Title: CYP4A22 (Cytochrome P450 4A22), Homo sapiens

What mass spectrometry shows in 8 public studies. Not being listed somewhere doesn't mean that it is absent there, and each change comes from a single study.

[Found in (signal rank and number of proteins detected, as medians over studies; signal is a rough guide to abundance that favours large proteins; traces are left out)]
• primary hepatocytes	no. 2200 of 5400 (2 studies, 2000 to 2500)
• bile duct	no. 2600 of 4600 (1 study)
• liver	no. 3000 of 4700 (6 studies, 1900 to 3600)

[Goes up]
• fresh-frozen tumour tissue from patients with liver or bile duct cancers; hepatocellular carcinoma vs intrahepatic cholangiocarcinoma on normal liver: 8.1-fold (n=6)

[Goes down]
• liver tissue from patients with hepatocellular carcinoma; hepatocellular carcinoma tumor vs adjacent non-tumor tissue: 3-fold (n=124)
• formalin-fixed paraffin-embedded liver tissue from patients with hepatocellular carcinoma; lymphocyte-rich hepatocellular carcinoma vs adjacent normal tissue: 1.9-fold (n=13)